## MA3 DOMAIN-CONTAINING TRANSLATION REGULATORY FACTOR 1 (MRF1) in Arabidopsis thaliana

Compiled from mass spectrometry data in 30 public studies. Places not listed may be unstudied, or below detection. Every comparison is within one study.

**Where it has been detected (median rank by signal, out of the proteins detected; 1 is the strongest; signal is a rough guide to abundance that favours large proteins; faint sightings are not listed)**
- seed | rank 730 of 7800 (1 study)
- whole plant | rank 1100 of 6500 (3 studies, 330 to 2200)
- shoot | rank 1500 of 6100 (2 studies, 770 to 2200)
- leaf epidermis (Arabidopsis thaliana with Fusarium graminearum) | rank 1300 of 3600 (1 study)
- dry seed | rank 1200 of 2800 (1 study)
- leaf epidermis | rank 1400 of 3700 (1 study)
- embryo | rank 1100 of 1900 (1 study)
- root | rank 2000 of 5700 (6 studies, 480 to 2600)
- cultured cells | rank 1900 of 5100 (2 studies, 1400 to 2300)
- seedling | rank 2100 of 5000 (11 studies, middle half 2000 to 2600)
- rosette | rank 2100 of 4600 (2 studies, 1900 to 2400)
- cell suspension culture | rank 3300 of 4800 (1 study)

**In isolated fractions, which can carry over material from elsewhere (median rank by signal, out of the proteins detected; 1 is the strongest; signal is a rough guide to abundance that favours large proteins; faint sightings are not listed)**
- seed, polysomes | rank 610 of 6400 (1 study)
- seed, monosomes | rank 1600 of 6300 (1 study)

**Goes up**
- Cvi-0 vs Col-0, imbibed seeds, monosomal fraction, in seeds of Arabidopsis thaliana accession Cvi-0 vs seeds of Arabidopsis thaliana accession Col-0: 3.8× (n=3)
- Cvi-0 vs Col-0, imbibed seeds, polysomal fraction, in seeds of Arabidopsis thaliana accession Cvi-0 vs seeds of Arabidopsis thaliana accession Col-0: 3.6× (n=3)

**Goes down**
- imbibed (48 h) vs after-ripened seeds, monosomal fraction, in seeds of Arabidopsis thaliana accession Cvi-0: 4× (n=3)
- 72 h white light vs 0 h (etiolated), in whole seedlings of Arabidopsis thaliana Col-0 grown 3 days in the dark: 1.8× (n=3)
- 96 h white light vs 0 h (etiolated), in whole seedlings of Arabidopsis thaliana Col-0 grown 3 days in the dark: 1.9× (n=3)

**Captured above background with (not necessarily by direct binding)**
- MKK1-TurboID pull-down vs TurboID alone, in streptavidin-enriched biotinylated proteins from aerial parts of estradiol-induced transgenic Arabidopsis thaliana plants: 9.9× (n=3)